**Aedes aegypti 5566353 – D-3-phosphoglycerate dehydrogenase [Q17AF8]**

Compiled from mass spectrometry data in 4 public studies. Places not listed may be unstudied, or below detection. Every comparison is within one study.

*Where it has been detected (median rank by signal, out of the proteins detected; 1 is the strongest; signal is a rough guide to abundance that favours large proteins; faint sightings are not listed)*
- midgut | #150 of 2900 (1 study)
- adult female | #140 of 450 (1 study)
- testis (Aedes aegypti with Wolbachia pipientis) | #380 of 2400 (1 study)
- Aag-2 cells | #530 of 1400 (1 study)

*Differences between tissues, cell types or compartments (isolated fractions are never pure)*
- early embryo vs testis, in Aedes aegypti: quantified only in testis (n=3)